**At1g09160 – Probable protein phosphatase 2C 5, Arabidopsis thaliana [O80492]**

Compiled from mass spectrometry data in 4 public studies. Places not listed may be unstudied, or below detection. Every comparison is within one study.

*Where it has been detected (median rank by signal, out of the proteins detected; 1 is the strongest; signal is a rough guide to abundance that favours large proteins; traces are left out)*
- seedling  #2800 of 5900 (2 studies)
- whole plant  #5000 of 8400 (2 studies, 3000 to 6900)

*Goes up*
- Arabidopsis thaliana Col-0 plants; nitrogen starvation vs control with nitrogen: 1.7x (n=4)